## Sus scrofa HMGN4 high mobility group nucleosomal binding domain 4

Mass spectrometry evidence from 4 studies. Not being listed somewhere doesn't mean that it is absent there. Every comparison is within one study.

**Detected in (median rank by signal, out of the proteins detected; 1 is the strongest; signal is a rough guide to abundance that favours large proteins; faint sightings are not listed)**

pancreas; no. 1900 of 6900 (1 study)
left ventricle; no. 2800 of 5000 (1 study)
endometrium; no. 3000 of 5100 (1 study)
right atrium; no. 3100 of 5200 (1 study)
longissimus dorsi muscle; no. 3200 of 5100 (1 study)
right ventricle; no. 3300 of 5000 (1 study)
left atrium; no. 3400 of 5200 (1 study)